Small molecules identified in a chocolate almond pressed juice

A pressed juice made with almonds and chocolate was extracted with ethanol and analysed by reversed-phase LC-MS/MS in positive ion mode. Compounds were named by library matching of fragmentation spectra.

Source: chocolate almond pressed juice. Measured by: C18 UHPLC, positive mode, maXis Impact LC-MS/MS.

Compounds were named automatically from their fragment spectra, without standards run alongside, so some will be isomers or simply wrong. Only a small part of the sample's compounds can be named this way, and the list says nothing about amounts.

  5'-Methylthioadenosine
  Adenine
  Theobromine
  Tryptophan

Theobromine is the main methylxanthine of cacao and marks the chocolate component. Adenine and 5'-methylthioadenosine are common nucleoside-derived metabolites of plant material.